Noct (Nocturnin) in Rattus norvegicus [Q9ET55]

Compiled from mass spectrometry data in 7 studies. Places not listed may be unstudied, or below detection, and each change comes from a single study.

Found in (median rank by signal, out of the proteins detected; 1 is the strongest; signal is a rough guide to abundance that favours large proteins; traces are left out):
* INS-1 832/13 cells | no. 1100 of 3200 (1 study)
* INS-1E cells | no. 4800 of 10000 (1 study)
* frontal cortex | no. 4000 of 6700 (1 study)
* hippocampus | no. 4600 of 8900 (2 studies, 4600 to 4700)

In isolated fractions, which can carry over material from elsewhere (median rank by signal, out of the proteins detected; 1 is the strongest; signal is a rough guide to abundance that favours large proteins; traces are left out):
* INS-1E cells, membranes | no. 2700 of 9300 (1 study)

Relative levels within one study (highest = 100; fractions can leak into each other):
* fractions of INS-1E cells: membranes 100, nucleus 43, whole 41, cytoplasm 11

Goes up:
* lung tissue of rats; 3 h after oleic acid vs before treatment: 3.3-fold (n=3)

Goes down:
* rat INS-1E insulinoma cells; thapsigargin 200 nM (24 h) vs untreated: 1.4-fold (n=2)
* rat INS-1E insulinoma cells; palmitate 0.4 mM (24 h) vs untreated: 1.4-fold (n=2)

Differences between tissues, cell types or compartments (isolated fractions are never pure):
* Rattus norvegicus INS-1E cells; cytoplasm vs total lysate: 5.8-fold lower (n=3)
* Rattus norvegicus INS-1E cells; membrane fraction vs total lysate: 2-fold higher (n=3)